# Metabolite changes in Corydalis yanhusuo mother bulbs between expansion and maturity (negative ion mode)

The mother bulb of Corydalis yanhusuo forms from the degeneration and re-expansion of the original stem and is the main medicinal material. Mother bulbs were collected from field plants on April 6, during bulb expansion, and on April 26, at maturity. Their methanol extracts were profiled by widely targeted LC-MS/MS in negative ion mode. The maturity samples are compared with the expansion samples.

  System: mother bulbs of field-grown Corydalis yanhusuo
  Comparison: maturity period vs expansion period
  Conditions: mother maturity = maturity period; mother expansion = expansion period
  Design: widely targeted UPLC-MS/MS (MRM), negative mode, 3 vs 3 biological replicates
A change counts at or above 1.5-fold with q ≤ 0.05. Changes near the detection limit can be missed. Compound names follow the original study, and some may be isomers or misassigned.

Of 256 compounds compared, 51 were higher and 59 lower in “mother maturity” than in “mother expansion”.

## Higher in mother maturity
metabolite	factor	same_direction_in
Glutathione	8800-fold	3/3
Pimaric acid	7100-fold	3/3
9-HpODE	5900-fold	3/3
7,8-DiHODE	25-fold	3/3
13-HpODE	21-fold	3/3
2-Hydroxyhexadecanoic acid	5.8-fold	3/3
Cannabisin D	4.7-fold	3/3
N-Feruloyloctopamine	4.4-fold	3/3
12,13-DiHOME	4.4-fold	3/3
Tryptophan	3.9-fold	3/3
9,10-EpOME	3.9-fold	3/3
Suberic acid	3.8-fold	3/3
dCMP	3.6-fold	3/3
9-Oxononanoic acid	3.6-fold	3/3
Anthranilate-1-O-sophoroside	3.6-fold	3/3
12,13-EpOME	3.5-fold	3/3
Hexadecanedioic acid	3.5-fold	3/3
5'-Methoxyisolariciresinol 9-O-glucoside	3-fold	3/3
N-Acetylglutamic acid	2.5-fold	3/3
N-Acetylphenylalanine	2.4-fold	3/3
Eucommiol	2.4-fold	3/3
2-Hydroxy-9,12,15-octadecatrienoic acid	2.3-fold	3/3
Cynarin	2.3-fold	3/3
8-Hydroxyguanosine	2.2-fold	3/3
Azelaic acid	2.1-fold	3/3
Xanthosine	2.1-fold	3/3
Malonic acid	2.1-fold	3/3
3-Hydroxybutyric acid	2.1-fold	3/3
13-HODE	2-fold	3/3
9,10,11-Trihydroxy-12-octadecenoic acid	2-fold	3/3
3-Guanidinopropionic acid	2-fold	3/3
Ayapin	2-fold	3/3
N-Acetylthreonine	1.9-fold	3/3
Galactitol (tentative)	1.9-fold	3/3
Isoxanthopterin	1.9-fold	3/3
9-HODE	1.9-fold	3/3
N-Acetylasparagine	1.9-fold	3/3
N-Acetylmethionine	1.9-fold	3/3
2-Methylglutaric acid (tentative)	1.9-fold	3/3
Sorbitol	1.8-fold	3/3
3-Hydroxyisovaleric acid	1.8-fold	3/3
5-Acetamidopentanoic acid	1.8-fold	3/3
Aspartic acid	1.8-fold	3/3
Itaconic acid	1.7-fold	3/3
Iminodiacetic acid	1.7-fold	3/3
4-Hydroxyglutamic acid	1.6-fold	3/3
4-Hydroxybenzaldehyde	1.6-fold	3/3
Citric acid (tentative)	1.6-fold	3/3
Vanillin	1.6-fold	3/3
Glucose 1,6-bisphosphate	1.5-fold	3/3
Quinic acid	1.5-fold	3/3

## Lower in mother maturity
compound	factor	same_direction_in
2-Hydroxyisocaproic acid (tentative)	8000-fold	3/3
Quercetin 3-O-robinobioside (tentative)	2700-fold	3/3
Melezitose O-rhamnoside	62-fold	3/3
4'-Hydroxyacetophenone (tentative)	24-fold	3/3
Phenylacetic acid (tentative)	24-fold	3/3
2,2-Dimethylsuccinic acid	12-fold	3/3
Rutin (tentative)	10-fold	3/3
Pantetheine	8.8-fold	3/3
Inositol	8.3-fold	3/3
Fumaric acid	5.2-fold	3/3
2-Deoxyribose 5-phosphate (tentative)	5.1-fold	3/3
Ribulose 5-phosphate	4.8-fold	3/3
Rotundic acid (tentative)	4.5-fold	3/3
Tartaric acid	4.3-fold	3/3
2alpha,3alpha-Dihydroxyursolic acid (tentative)	3.9-fold	3/3
Maslinic acid (tentative)	3.8-fold	3/3
2-Deoxyribose 1-phosphate (tentative)	3.8-fold	3/3
Corosolic acid (tentative)	3.7-fold	3/3
Trehalose 6-phosphate	3.6-fold	3/3
2alpha,3alpha,19alpha,23-Tetrahydroxy-12-ursen-28-oic acid	3.5-fold	3/3
Glycerophosphoinositol	3.5-fold	3/3
Ribose	3.4-fold	3/3
2-Oxoglutaric acid	3.4-fold	3/3
2,3-Dihydroxy-12-ursen-28-oic acid (tentative)	3.2-fold	3/3
Di-O-glucosylquinic acid	3.2-fold	3/3
Ribitol	3-fold	3/3
N-Acetylglutamine	2.8-fold	3/3
1-Eicosanol	2.8-fold	3/3
3-Hydroxybenzoic acid	2.8-fold	3/3
Picolinic acid	2.8-fold	3/3
Ricinoleic acid	2.7-fold	3/3
Methylmalonic acid (tentative)	2.7-fold	3/3
Aminomalonic acid	2.7-fold	3/3
Succinic acid (tentative)	2.6-fold	3/3
Canthoside A	2.5-fold	3/3
UDP-xylose	2.4-fold	3/3
3-Epiursolic acid (tentative)	2.4-fold	3/3
1-O-Feruloylglucose	2.3-fold	3/3
2alpha,3alpha,23-Trihydroxyolean-12-en-28-oic acid	2.3-fold	3/3
Arabinose	2.3-fold	3/3
Arabinono-1,4-lactone	2.2-fold	3/3
2,3-Dihydroxy-3-methylbutanoic acid	2.1-fold	3/3
UDP	2-fold	3/3
Citramalic acid	1.9-fold	3/3
Sorbitol 6-phosphate	1.9-fold	3/3
UDP-glucose	1.8-fold	3/3
Malic acid	1.8-fold	3/3
Phlorizin	1.8-fold	3/3
p-Coumaric acid 4-O-glucoside (tentative)	1.8-fold	3/3
cGMP	1.7-fold	3/3
2-Acetyl-2-hydroxybutanoic acid	1.7-fold	3/3
Fructose 1,6-bisphosphate	1.7-fold	3/3
Glucose 6-phosphate (tentative)	1.7-fold	3/3
Dihydrochalcone-4'-O-glucoside	1.7-fold	3/3
Glucose 1-phosphate (tentative)	1.7-fold	3/3
Fructose 6-phosphate (tentative)	1.6-fold	3/3
2,5-Dihydroxybenzaldehyde (tentative)	1.6-fold	3/3
Gingerglycolipid A	1.6-fold	3/3
FA 17:1	1.5-fold	3/3

Oxidized fatty acids rise at maturity, including the fatty acid epoxides 9,10- and 12,13-EpOME, 12,13-DiHOME, 9- and 13-HpODE, 13-HODE, 9-oxononanoic acid and azelaic acid. Levels fall for the pentose phosphate intermediate ribulose 5-phosphate and for ribose, the Krebs cycle acids fumarate and 2-oxoglutarate, several ursane- and oleanane-type triterpenoid acids, and flavonol glycosides such as rutin. The largest fold changes belong to compounds near the detection limit in one of the two stages, and stage here coincides with the sampling date.